ola1 (Obg-like ATPase 1) in Danio rerio

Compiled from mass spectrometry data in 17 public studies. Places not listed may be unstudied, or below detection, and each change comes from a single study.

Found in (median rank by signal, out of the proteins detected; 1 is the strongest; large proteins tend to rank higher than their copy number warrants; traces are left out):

- PAC2 cells: rank 190 of 6400 (1 study)
- larval trunk: rank 450 of 5700 (1 study)
- brain: rank 170 of 800 (1 study)
- retina: rank 340 of 1300 (1 study)
- liver: rank 680 of 5200 (1 study)
- embryo: rank 750 of 5700 (2 studies, 620 to 890)
- ventricle: rank 730 of 5000 (1 study)
- atrium: rank 780 of 5300 (1 study)
- endothelial cells: rank 580 of 2000 (1 study)
- sperm: rank 1000 of 4700 (1 study)
- larva: rank 690 of 1300 (3 studies, 300 to 840)
- eye: rank 1000 of 2700 (1 study)
- heart: rank 740 of 1200 (1 study)
- gastrointestinal tract: rank 940 of 1700 (1 study)

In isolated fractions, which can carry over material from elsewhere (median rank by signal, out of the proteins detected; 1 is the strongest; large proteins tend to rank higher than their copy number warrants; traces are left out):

- lens, cortex: rank 440 of 1600 (1 study)

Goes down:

- day 28 (late stationary phase) vs day 4 (early exponential phase) — zebrafish PAC2 embryonic cell line cultured cells — 1.6-fold (n=3)
- day 18 (early stationary phase) vs day 7 (mid-exponential phase) — zebrafish PAC2 embryonic cell line cultured cells — 1.6-fold (n=3)